Title: Netrin receptor DCC (Dcc) in Mus musculus [P70211]

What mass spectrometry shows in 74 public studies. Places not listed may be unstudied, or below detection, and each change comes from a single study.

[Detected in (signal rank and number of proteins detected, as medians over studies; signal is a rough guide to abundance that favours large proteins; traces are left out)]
- hippocampal neurons | no. 1300 of 7300 (2 studies, 1200 to 1400)
- cerebrospinal fluid | no. 820 of 1900 (3 studies, 660 to 950)
- neocortex | no. 1600 of 5100 (1 study)
- cortical neurons | no. 1800 of 6500 (4 studies, 890 to 3300)
- embryonic cerebral cortex | no. 1900 of 6200 (2 studies, 1100 to 2600)
- cultured hippocampal neurons | no. 1900 of 4400 (1 study)
- cortex | no. 2600 of 6700 (1 study)
- hippocampus | no. 2600 of 5700 (20 studies, middle half 2100 to 3200)
- primary neurons | no. 3300 of 9200 (1 study)
- dentate gyrus | no. 2300 of 3800 (2 studies, 1500 to 3000)
- cerebral cortex | no. 2900 of 5800 (4 studies, 2400 to 3300)
- hypothalamus | no. 3500 of 7100 (3 studies, 2700 to 4100)
- embryo head | no. 3600 of 7400 (1 study)
- nucleus accumbens | no. 3200 of 5400 (1 study)
- prefrontal cortex | no. 3200 of 5100 (1 study)
- thalamus | no. 4300 of 8800 (1 study)
- brain | no. 3800 of 6600 (17 studies, middle half 3100 to 4200)
- striatum | no. 3900 of 6500 (5 studies, 2900 to 4400)
- retina | no. 4100 of 6800 (2 studies, 2900 to 5300)
- gonadal white adipocytes | no. 4400 of 7600 (1 study)

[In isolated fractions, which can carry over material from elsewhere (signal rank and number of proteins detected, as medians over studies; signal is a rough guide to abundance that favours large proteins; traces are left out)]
- primary neurons, culture medium | no. 78 of 450 (2 studies, 75 to 81)
- frontal cortex, synaptosomes | no. 730 of 3000 (1 study)

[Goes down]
- 4 weeks vs 1 week of age, in brain of C57BL/6J mice: 2-fold (n=9)
- P0 vs E17, in neocortex lysate of CD-1 mice: 1.9-fold (n=3)

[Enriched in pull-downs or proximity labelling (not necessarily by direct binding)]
- PSD95 intrabody-TurboID vs control TurboID, wild-type mice, 6 months, in biotinylated proteins captured from hippocampal CA1 pyramidal neurons of mice: 2.5-fold (n=4)
- PSD95 intrabody-TurboID vs control TurboID, AppNL-G-F mice, 6 months, in biotinylated proteins captured from hippocampal CA1 pyramidal neurons of mice: 2.4-fold (n=4)
- anti-IgLON5 antibody-induced IgLON5 cluster proximity labeling vs control IgG labeling, in primary hippocampal neurons from wild-type neonatal mice cultured to DIV12, biotinylated by antibody-guided proximity labeling: 4.1-fold (n=4)

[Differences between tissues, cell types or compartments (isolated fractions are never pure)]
- cranial vs spinal motor neurons, both untreated at 0 h, in Mus musculus: 2.8-fold lower (n=2)
- nucleus vs cytosol, in mouse neural stem cells: 1.9-fold higher (n=4)